Protein content of human fingerprint deposits, natural and artificial

A fingerprint left on a surface carries shed cells from the outermost, cornified layer of the skin, along with sweat and sebum. Here prints were deposited on glass or chrome metal and recovered with a detergent solution for digestion and mass spectrometry. The prints were natural latent prints from volunteers and artificial prints made from skin exfoliated from the fingers and palms and suspended in an artificial sweat and sebum emulsion; results from all prints and both surfaces are pooled.

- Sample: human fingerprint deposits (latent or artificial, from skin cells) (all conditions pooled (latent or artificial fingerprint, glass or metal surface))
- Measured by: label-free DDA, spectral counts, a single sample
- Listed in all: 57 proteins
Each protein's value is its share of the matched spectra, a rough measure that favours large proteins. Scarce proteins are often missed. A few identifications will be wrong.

| Gene | Accession | Description | Amount (%) |
| --- | --- | --- | --- |
| KRT9 | P35527 | Keratin, type I cytoskeletal 9 | 23 |
| KRT1 | P04264 | Keratin, type II cytoskeletal 1 | 21 |
| KRT2 | P35908 | Keratin, type II cytoskeletal 2 epidermal | 6.8 |
| KRT10 | P13645 | Keratin, type I cytoskeletal 10 | 6.4 |
| HRNR | Q86YZ3 | Hornerin | 5.5 |
| KRT14 | P02533 | Keratin, type I cytoskeletal 14 | 5 |
| DSP | P15924 | Desmoplakin | 4.8 |
| KRT5 | P13647 | Keratin, type II cytoskeletal 5 | 3.4 |
| KRT16 | P08779 | Keratin, type I cytoskeletal 16 | 1.8 |
| FLG | P20930 | Filaggrin | 1.6 |
| DSG1 | Q02413 | Desmoglein-1 | 1.5 |
| JUP | P14923 | Junction plakoglobin | 1.4 |
| KRT78 | Q8N1N4 | Keratin, type II cytoskeletal 78 | 1.1 |
| KRT6B | P04259 | Keratin, type II cytoskeletal 6B | 1 |
| FLG2 | Q5D862 | Filaggrin-2 | 0.96 |
| KPRP | Q5T749 | Keratinocyte proline-rich protein | 0.87 |
| SBSN | Q6UWP8 | Suprabasin | 0.82 |
| DSC1 | Q08554 | Desmocollin-1 | 0.72 |
| TGM3 | Q08188 | Protein-glutamine gamma-glutamyltransferase E | 0.63 |
| ARG1 | P05089 | Arginase-1 | 0.58 |
| PKP1 | Q13835 | Plakophilin-1 | 0.53 |
| KRT17 | Q04695 | Keratin, type I cytoskeletal 17 | 0.53 |
| GAPDH | P04406 | Glyceraldehyde-3-phosphate dehydrogenase | 0.48 |
| CAT | P04040 | Catalase | 0.43 |
| ENO1 | P06733 | Alpha-enolase | 0.39 |
| KRT80 | Q6KB66 | Keratin, type II cytoskeletal 80 | 0.39 |
| SERPINB12 | Q96P63 | Serpin B12 | 0.39 |
| CDSN | Q15517 | Corneodesmosin | 0.39 |
| SERPINA12 | Q8IW75 | Serpin A12 | 0.34 |
| LMNA | P02545 | Prelamin-A/C | 0.34 |
| PKM | P14618 | Pyruvate kinase PKM | 0.29 |
| CSTA | P01040 | Cystatin-A | 0.29 |
| PRDX2 | P32119 | Peroxiredoxin-2 | 0.29 |
| UBA52 | P62987 | Ubiquitin-ribosomal protein eL40 fusion protein | 0.29 |
| CALML5 | Q9NZT1 | Calmodulin-like protein 5 | 0.29 |
| TGM1 | P22735 | Protein-glutamine gamma-glutamyltransferase K | 0.29 |
| AZGP1 | P25311 | Zinc-alpha-2-glycoprotein | 0.24 |
| SERPINB3 | P29508 | Serpin B3 | 0.24 |
| TPI1 | P60174 | Triosephosphate isomerase | 0.24 |
| ECM1 | Q16610 | Extracellular matrix protein 1 | 0.24 |
| KRT23 | Q9C075 | Keratin, type I cytoskeletal 23 | 0.19 |
| KRT6A | P02538 | Keratin, type II cytoskeletal 6A | 0.19 |
| NCCRP1 | Q6ZVX7 | F-box only protein 50 | 0.19 |
| BLMH | Q13867 | Bleomycin hydrolase | 0.19 |
| CASP14 | P31944 | Caspase-14 | 0.19 |
| POF1B | Q8WVV4 | Protein POF1B | 0.19 |
| AHCY | P23526 | Adenosylhomocysteinase | 0.19 |
| EEF2 | P13639 | Elongation factor 2 | 0.19 |
| HSPA5 | P11021 | Endoplasmic reticulum chaperone BiP | 0.19 |
| DMKN | Q6E0U4 | Dermokine | 0.19 |
| PRDX1 | Q06830 | Peroxiredoxin-1 | 0.14 |
| GGCT | O75223 | Gamma-glutamylcyclotransferase | 0.14 |
| ALB | P02768 | Albumin | 0.14 |
| ANXA2 | P07355 | Annexin A2 | 0.14 |
| SPRR1B | P22528 | Cornifin-B | 0.14 |
| FABP5 | Q01469 | Fatty acid-binding protein 5 | 0.14 |
| DSC3 | Q14574 | Desmocollin-3 | 0.14 |

Keratin 9, which is made mainly in palm and sole skin, leads the list, followed by the epidermal keratins 1, 2 and 10 and by hornerin; with filaggrin, these are hallmarks of the cornified layer. Desmosome components (desmoplakin, desmoglein-1, desmocollin-1, plakoglobin, plakophilin-1, corneodesmosin) and enzymes of cornification (transglutaminases 1 and 3, caspase-14) are also present. Values are each protein's share of spectral counts, not absolute amounts, pooled over latent and artificial prints on both surfaces. A fingerprint yields little protein, so detection of less abundant proteins is stochastic.